Glycine max LOC100792337 Protein CutA, chloroplastic

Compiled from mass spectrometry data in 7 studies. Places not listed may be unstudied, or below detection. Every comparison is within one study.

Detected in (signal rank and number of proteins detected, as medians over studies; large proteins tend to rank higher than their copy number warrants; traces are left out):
• alternative protein food — no. 610 of 4300 (1 study)
• tofu — no. 500 of 1300 (1 study)
• radicle — no. 1100 of 3100 (1 study)
• root — no. 1800 of 5500 (1 study)
• seed — no. 1500 of 3500 (1 study)
• leaf — no. 2100 of 4500 (2 studies, 1200 to 3100)